**DCTD dCMP deaminase, Equus caballus [A0A9L0R4B8]**

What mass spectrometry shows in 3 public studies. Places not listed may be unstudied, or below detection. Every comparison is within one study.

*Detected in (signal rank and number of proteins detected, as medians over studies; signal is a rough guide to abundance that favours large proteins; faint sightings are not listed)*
common digital extensor tendon	rank 1900 of 3800 (1 study)
articular cartilage	rank 1700 of 3000 (1 study)
superficial digital flexor tendon	rank 2300 of 4600 (1 study)
deep digital flexor tendon	rank 2400 of 3900 (1 study)
right ventricle	rank 2700 of 4600 (1 study)
left ventricle	rank 2700 of 4500 (1 study)
left atrium	rank 2700 of 4500 (1 study)
right atrium	rank 2900 of 4800 (1 study)